Title: CRTAP, Cartilage associated protein, Equus caballus

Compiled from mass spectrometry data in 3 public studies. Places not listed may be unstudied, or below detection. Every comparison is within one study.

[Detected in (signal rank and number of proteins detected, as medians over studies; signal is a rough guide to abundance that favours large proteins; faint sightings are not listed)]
* myofibroblasts [rank 580 of 3200 (1 study)]
* articular cartilage [rank 1900 of 3000 (1 study)]
* common digital extensor tendon [rank 2700 of 3800 (1 study)]
* superficial digital flexor tendon [rank 3100 of 4600 (1 study)]